Title: Effect of 24-hour starvation on the proteome of mouse Kras-driven cancer cells (1 to 181 of 362)

Kras-driven mouse cancer cells carrying an empty pMXs retroviral vector were starved for 24 hours and compared with untreated cells. The study does not say which nutrients were withdrawn. Nutrient deprivation generally slows growth and turns on autophagy and stress programmes.

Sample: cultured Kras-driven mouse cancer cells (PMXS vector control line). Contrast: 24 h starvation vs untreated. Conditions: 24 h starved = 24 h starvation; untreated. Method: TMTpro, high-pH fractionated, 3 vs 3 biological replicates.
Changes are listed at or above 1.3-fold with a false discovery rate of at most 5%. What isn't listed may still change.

Of 6403 proteins compared, 208 were higher and 154 lower in “24 h starved” than in “untreated”.

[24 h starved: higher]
Transmembrane 4 L6 family member 20 (Tm4sf20): 3×, 3/3 agree, q=0.002; 2'-5'-oligoadenylate synthase 2 (Oas2): 2.5×, 3/3 agree, q=0.009; BCL2/adenovirus E1B 19 kDa protein-interacting protein 3 (Bnip3): 2.4×, 3/3 agree, q=0.004; Fructose-bisphosphate aldolase C (Aldoc): 2.3×, 3/3 agree, q=0.0005; Osteopontin (Spp1): 2.2×, 3/3 agree, q=0.001; Iron-responsive element-binding protein 2 (Ireb2): 2×, 3/3 agree, q=0.001; Cystic fibrosis transmembrane conductance regulator (Cftr): 2×, 3/3 agree, q=0.01; Transmembrane 4 L6 family member 4 (Tm4sf4): 2×, 3/3 agree, q=0.002; Scavenger receptor cysteine-rich domain-containing protein DMBT1 (Dmbt1): 2×, 3/3 agree, q=0.0005; Collagen alpha-1(XVIII) chain (Col18a1): 1.9×, 3/3 agree, q=0.001; Protein NDRG1 (Ndrg1): 1.9×, 3/3 agree, q=0.001; Fatty acid-binding protein, liver (Fabp1): 1.9×, 3/3 agree, q=0.0005; Perilipin-4 (Plin4): 1.9×, 3/3 agree, q=0.002; Collagen alpha-1(IV) chain (Col4a1): 1.9×, 3/3 agree, q=0.001; Serine/threonine-protein kinase (Ulk1): 1.8×, 3/3 agree, q=0.01; Centrosomal protein of 162 kDa (Cep162): 1.8×, 3/3 agree, q=0.04; Carbamoyl-phosphate synthase [ammonia], mitochondrial (Cps1): 1.8×, 3/3 agree, q=0.01; Diacylglycerol kinase (Dgkk): 1.8×, 3/3 agree, q=0.03; Cytosolic 10-formyltetrahydrofolate dehydrogenase (Aldh1l1): 1.7×, 3/3 agree, q=0.002; Thioredoxin-interacting protein (Txnip): 1.7×, 3/3 agree, q=0.001.
Fructose-bisphosphate aldolase B (Aldob): 1.7×, 3/3 agree, q=0.004; Gastrokine-2 (Gkn2): 1.7×, 3/3 agree, q=0.005; AN1-type zinc finger protein 2B (Zfand2b): 1.7×, 3/3 agree, q=0.04; Retinaldehyde dehydrogenase 3 (Aldh1a3): 1.7×, 3/3 agree, q=0.006; Cytochrome P450 3A13 (Cyp3a13): 1.6×, 3/3 agree, q=0.003; Histone H4 (H4c1): 1.6×, 3/3 agree, q=0.001; Methyltransferase-like 7A1 (Mettl7a1): 1.6×, 3/3 agree, q=0.007; Delta(14)-sterol reductase TM7SF2 (Tm7sf2): 1.6×, 3/3 agree, q=0.005; Interferon alpha-inducible protein 27-like protein 2B (Ifi27l2b): 1.6×, 3/3 agree, q=0.003; Zinc transporter ZIP4 (Slc39a4): 1.6×, 3/3 agree, q=0.003; All-trans-retinol dehydrogenase [NAD(+)] ADH7 (Adh7): 1.6×, 3/3 agree, q=0.005; Isocitrate dehydrogenase [NADP] cytoplasmic (Idh1): 1.5×, 3/3 agree, q=0.001; Angiopoietin-related protein 4 (Angptl4): 1.5×, 3/3 agree, q=0.005; Lanosterol synthase (Lss): 1.5×, 3/3 agree, q=0.003; Gelsolin (Gsn): 1.5×, 3/3 agree, q=0.009; Matrix metalloproteinase-15 (Mmp15): 1.5×, 3/3 agree, q=0.003; Glutamine-dependent NAD(+) synthetase (Nadsyn1): 1.5×, 3/3 agree, q=0.009; Advillin (Avil): 1.5×, 3/3 agree, q=0.004; Glutathione S-transferase Mu 1 (Gstm1): 1.5×, 3/3 agree, q=0.002; Zinc finger protein 428 (Znf428): 1.5×, 3/3 agree, q=0.006.
Glyoxalase domain-containing protein 5 (Glod5): 1.5×, 3/3 agree, q=0.004; Choline transporter-like protein 3 (Slc44a3): 1.5×, 3/3 agree, q=0.006; Extracellular serine/threonine protein kinase FAM20C (Fam20c): 1.5×, 3/3 agree, q=0.01; Phosphomevalonate kinase (Pmvk): 1.5×, 3/3 agree, q=0.002; Cytochrome P450 2S1 (Cyp2s1): 1.5×, 3/3 agree, q=0.004; Unconventional myosin-Id (Myo1d): 1.5×, 3/3 agree, q=0.01; Protein DENND6A (Dennd6a): 1.5×, 3/3 agree, q=0.004; Foveolin (Gkn1): 1.5×, 3/3 agree, q=0.004; Alpha-(1,6)-fucosyltransferase (Fut8): 1.5×, 3/3 agree, q=0.002; Sterol-4-alpha-carboxylate 3-dehydrogenase, decarboxylating (Nsdhl): 1.5×, 3/3 agree, q=0.009; UDP-glucuronosyltransferase 1A7 (Ugt1a7): 1.5×, 3/3 agree, q=0.01; UDP-glucose 4-epimerase (Gale): 1.5×, 3/3 agree, q=0.05; Solute carrier family 22 member 18 (Slc67a1): 1.5×, 3/3 agree, q=0.04; Sulfotransferase 1C2 (Sult1c2): 1.5×, 3/3 agree, q=0.002; Vacuolar protein sorting-associated protein 41 homolog (Vps41): 1.5×, 3/3 agree, q=0.009; Immunity-related GTPase family M protein 1 (Irgm1): 1.5×, 3/3 agree, q=0.002; Glutathione S-transferase theta-1 (Gstt1): 1.5×, 3/3 agree, q=0.004; Sodium/myo-inositol cotransporter (Slc5a3): 1.5×, 3/3 agree, q=0.005; Dual-specificity mitogen-activated protein kinase kinase 6 (Map2k6): 1.5×, 3/3 agree, q=0.008; Cystine/glutamate transporter (Slc7a11): 1.5×, 3/3 agree, q=0.003.
von Willebrand factor A domain-containing protein 5A (Vwa5a): 1.5×, 3/3 agree, q=0.004; Ubiquitin-like protein ISG15 (Isg15): 1.5×, 3/3 agree, q=0.02; Procollagen-lysine,2-oxoglutarate 5-dioxygenase 2 (Plod2): 1.5×, 3/3 agree, q=0.02; Clusterin (Clu): 1.5×, 3/3 agree, q=0.001; Trans-Golgi network integral membrane protein 1 (Tgoln1): 1.5×, 3/3 agree, q=0.005; Endothelial cell-specific chemotaxis regulator (Ecscr): 1.5×, 3/3 agree, q=0.008; Acyl-CoA desaturase 1 (Scd1): 1.5×, 3/3 agree, q=0.005; Brain acid soluble protein 1 (Basp1): 1.5×, 3/3 agree, q=0.003; Sulfide:quinone oxidoreductase, mitochondrial (Sqor): 1.4×, 3/3 agree, q=0.005; Lactadherin (Mfge8): 1.4×, 3/3 agree, q=0.003; Diacylglycerol O-acyltransferase 1 (Dgat1): 1.4×, 3/3 agree, q=0.009; Integrin beta-4 (Itgb4): 1.4×, 3/3 agree, q=0.007; Tumor necrosis factor receptor superfamily member 23 (Tnfrsf23): 1.4×, 3/3 agree, q=0.004; Guanine nucleotide-binding protein subunit beta-4 (Gnb4): 1.4×, 3/3 agree, q=0.01; Peroxisomal acyl-coenzyme A oxidase 1 (Acox1): 1.4×, 3/3 agree, q=0.005; ERO1-like protein alpha (Ero1a): 1.4×, 3/3 agree, q=0.007; Death-associated protein 1 (Dap): 1.4×, 3/3 agree, q=0.005; NAD(P)H dehydrogenase [quinone] 1 (Nqo1): 1.4×, 3/3 agree, q=0.003; Aldo-keto reductase family 1, member C19 (Akr1c19): 1.4×, 3/3 agree, q=0.006; ATP-dependent 6-phosphofructokinase, liver type (Pfkl): 1.4×, 3/3 agree, q=0.02.
Diphosphomevalonate decarboxylase (Mvd): 1.4×, 3/3 agree, q=0.007; Methionine aminopeptidase 2 (Metap2): 1.4×, 3/3 agree, q=0.005; Histone H3.1 (H3c1): 1.4×, 3/3 agree, q=0.005; E3 ubiquitin-protein ligase TTC3 (Ttc3): 1.4×, 3/3 agree, q=0.007; Dynein axonemal heavy chain 17 (Dnah17): 1.4×, 3/3 agree, q=0.02; BET1 homolog (Bet1): 1.4×, 3/3 agree, q=0.004; Protein mono-ADP-ribosyltransferase PARP14 (Parp14): 1.4×, 3/3 agree, q=0.008; 7-dehydrocholesterol reductase (Dhcr7): 1.4×, 3/3 agree, q=0.003; 2'-5'-oligoadenylate synthase 1A (Oas1a): 1.4×, 3/3 agree, q=0.008; WD repeat-containing protein 54 (Wdr54): 1.4×, 3/3 agree, q=0.03; Leukocyte elastase inhibitor A (Serpinb1a): 1.4×, 3/3 agree, q=0.005.

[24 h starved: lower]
Metallothionein-1 (Mt1): 5.9×, 3/3 agree, q=0.0005; Metallothionein-2 (Mt2): 4.9×, 3/3 agree, q=0.03; Thymidine kinase, cytosolic (Tk1): 2.3×, 3/3 agree, q=0.0007; Interleukin-5 receptor subunit alpha (Il5ra): 2×, 3/3 agree, q=0.001; DNA-directed RNA polymerase III subunit RPC7 (Polr3g): 1.9×, 3/3 agree, q=0.002; PCNA-associated factor (Pclaf): 1.8×, 3/3 agree, q=0.002; RNA-binding protein with serine-rich domain 1 (Rnps1): 1.8×, 3/3 agree, q=0.001; Ran guanine nucleotide release factor (Rangrf): 1.8×, 3/3 agree, q=0.001; Zinc finger protein 593 (Znf593): 1.8×, 3/3 agree, q=0.009; DNA replication factor Cdt1 (Cdt1): 1.7×, 3/3 agree, q=0.03; Geminin (Gmnn): 1.7×, 3/3 agree, q=0.003; Putative E3 ubiquitin-protein ligase UBR7 (Ubr7): 1.7×, 3/3 agree, q=0.003; Origin recognition complex subunit 6 (Orc6): 1.7×, 3/3 agree, q=0.005; Acyl-CoA 6-desaturase (Fads2): 1.6×, 3/3 agree, q=0.005; Smoothelin (Smtn): 1.6×, 3/3 agree, q=0.003; Endonuclease 8-like 3 (Neil3): 1.6×, 3/3 agree, q=0.03; Nurim (Nrm): 1.6×, 3/3 agree, q=0.007; Histone RNA hairpin-binding protein (Slbp): 1.6×, 3/3 agree, q=0.01; DNA polymerase epsilon subunit 4 (Pole4): 1.6×, 3/3 agree, q=0.003; Protein downstream neighbor of Son (Donson): 1.6×, 3/3 agree, q=0.005; Amidophosphoribosyltransferase (Ppat): 1.6×, 3/3 agree, q=0.003; Anillin (Anln): 1.6×, 3/3 agree, q=0.002; Ribonucleoside-diphosphate reductase subunit M2 (Rrm2): 1.6×, 3/3 agree, q=0.003; Pleckstrin-2 (Plek2): 1.6×, 3/3 agree, q=0.01; Importin subunit alpha-1 (Kpna2): 1.5×, 3/3 agree, q=0.005; DNA polymerase delta catalytic subunit (Pold1): 1.5×, 3/3 agree, q=0.004; Lathosterol oxidase (Sc5d): 1.5×, 3/3 agree, q=0.006.
DNA polymerase delta subunit 3 (Pold3): 1.5×, 3/3 agree, q=0.02; 5-aminolevulinate synthase (Alas1): 1.5×, 3/3 agree, q=0.007; Ubiquitin-conjugating enzyme E2 C (Ube2c): 1.5×, 3/3 agree, q=0.007; Adrenodoxin, mitochondrial (Fdx1): 1.5×, 3/3 agree, q=0.01; Lymphocyte-specific helicase (Hells): 1.5×, 3/3 agree, q=0.003; Methyltransferase-like protein 17, mitochondrial (Mettl17): 1.5×, 3/3 agree, q=0.002; Rho GTPase-activating protein 19 (Arhgap19): 1.5×, 3/3 agree, q=0.005; Ribonucleoside-diphosphate reductase large subunit (Rrm1): 1.5×, 3/3 agree, q=0.004; U3 small nucleolar RNA-associated protein 14 homolog B (Utp14b): 1.5×, 3/3 agree, q=0.005; Nucleolar and coiled-body phosphoprotein 1 (Nolc1): 1.5×, 3/3 agree, q=0.005; Cell division cycle protein 20 homolog (Cdc20): 1.5×, 3/3 agree, q=0.004; DNA polymerase epsilon catalytic subunit A (Pole): 1.5×, 3/3 agree, q=0.005; DNA primase large subunit (Prim2): 1.5×, 3/3 agree, q=0.003; Apoptosis regulatory protein Siva (Siva1): 1.5×, 3/3 agree, q=0.005; NADH-ubiquinone oxidoreductase 75 kDa subunit, mitochondrial (Ndufs1): 1.5×, 3/3 agree, q=0.003; Lipoyl synthase, mitochondrial (Lias): 1.5×, 3/3 agree, q=0.007; Proton-coupled zinc antiporter SLC30A1 (Slc30a1): 1.5×, 3/3 agree, q=0.01; Lymphokine-activated killer T-cell-originated protein kinase (Pbk): 1.5×, 3/3 agree, q=0.004; Protein ECT2 (Ect2): 1.5×, 3/3 agree, q=0.003; Metal transporter CNNM3 (Cnnm3): 1.5×, 3/3 agree, q=0.005; Protein Churchill (Churc1): 1.5×, 3/3 agree, q=0.004; NADH dehydrogenase [ubiquinone] flavoprotein 2, mitochondrial (Ndufv2): 1.4×, 3/3 agree, q=0.006; Phospholipid hydroperoxide glutathione peroxidase GPX4 (Gpx4): 1.4×, 3/3 agree, q=0.008; Serine/threonine-protein kinase PLK1 (Plk1): 1.4×, 3/3 agree, q=0.007; CCHC-type zinc finger nucleic acid binding protein (Cnbp): 1.4×, 3/3 agree, q=0.004; Histidine protein methyltransferase 1 homolog (Mettl18): 1.4×, 3/3 agree, q=0.02; U3 small nucleolar RNA-associated protein 4 homolog (Utp4): 1.4×, 3/3 agree, q=0.004.
Chromatin target of PRMT1 protein (Chtop): 1.4×, 3/3 agree, q=0.003; Acyl-CoA (8-3)-desaturase (Fads1): 1.4×, 3/3 agree, q=0.003; Zinc finger protein 277 (Znf277): 1.4×, 3/3 agree, q=0.003; Zinc finger CCCH domain-containing protein 14 (Zc3h14): 1.4×, 3/3 agree, q=0.008; Novel KRAB box and zinc finger, C2H2 type domain containing protein (Gm14305): 1.4×, 3/3 agree, q=0.02; Ferritin (Ftl1): 1.4×, 3/3 agree, q=0.009; E3 ubiquitin-protein ligase RNF115 (Rnf115): 1.4×, 3/3 agree, q=0.01; RING-type E3 ubiquitin transferase RAD18 (Rad18): 1.4×, 3/3 agree, q=0.02; MAPK regulated corepressor interacting protein 2 (Mcrip2): 1.4×, 3/3 agree, q=0.03; ATP-binding cassette sub-family E member 1 (Abce1): 1.4×, 3/3 agree, q=0.006; DNA polymerase delta subunit 2 (Pold2): 1.4×, 3/3 agree, q=0.004; Ubiquitin-conjugating enzyme E2 T (Ube2t): 1.4×, 3/3 agree, q=0.005; SKA complex subunit 3 (Ska3): 1.4×, 3/3 agree, q=0.002; Ferritin heavy chain (Fth1): 1.4×, 3/3 agree, q=0.02; Claspin (Clspn): 1.4×, 3/3 agree, q=0.03; Mediator of RNA polymerase II transcription subunit 9 (Med9): 1.4×, 3/3 agree, q=0.01; Neuroguidin (Ngdn): 1.4×, 3/3 agree, q=0.01; Cysteine and glycine-rich protein 2 (Csrp2): 1.4×, 3/3 agree, q=0.004; EH domain-containing protein 2 (Ehd2): 1.4×, 3/3 agree, q=0.02; RING finger and CHY zinc finger domain-containing protein 1 (Rchy1): 1.4×, 3/3 agree, q=0.01; NADH dehydrogenase [ubiquinone] 1 alpha subcomplex subunit 2 (Ndufa2): 1.4×, 3/3 agree, q=0.008; Zinc finger protein 62 (Zfp62): 1.4×, 3/3 agree, q=0.01; WD repeat-containing protein 43 (Wdr43): 1.4×, 3/3 agree, q=0.005; Pre-mRNA-splicing factor RBM22 (Rbm22): 1.4×, 3/3 agree, q=0.006; Kinesin-like protein KIF2C (Kif2c): 1.4×, 3/3 agree, q=0.004; MORF4 family-associated protein 1 (Mrfap1): 1.4×, 3/3 agree, q=0.01; Mitochondrial tRNA methylthiotransferase CDK5RAP1 (Cdk5rap1): 1.4×, 3/3 agree, q=0.008.
Acireductone dioxygenase (Adi1): 1.4×, 3/3 agree, q=0.005; DNA-directed RNA polymerase I subunit RPA12 (Polr1h): 1.4×, 3/3 agree, q=0.006; Kinesin-like protein KIF22 (Kif22): 1.4×, 3/3 agree, q=0.009; Cadherin-17 (Cdh17): 1.4×, 3/3 agree, q=0.003; Ran GTPase-activating protein 1 (Rangap1): 1.4×, 3/3 agree, q=0.007; RAD51-associated protein 1 (Rad51ap1): 1.4×, 3/3 agree, q=0.01; Protein MAK16 homolog (Mak16): 1.4×, 3/3 agree, q=0.01; Y+L amino acid transporter 2 (Slc7a6): 1.4×, 3/3 agree, q=0.007; Pleckstrin homology-like domain family A member 2 (Phlda2): 1.4×, 3/3 agree, q=0.006.

Many of the proteins that fall are needed for DNA replication and S phase, including Cdt1, geminin, Orc6, Rrm2, Pold1 and thymidine kinase. This points to fewer cells actively cycling. Among the rises are Bnip3, Ndrg1, Txnip and the autophagy-initiating kinase Ulk1, while metallothioneins 1 and 2 show the largest drops.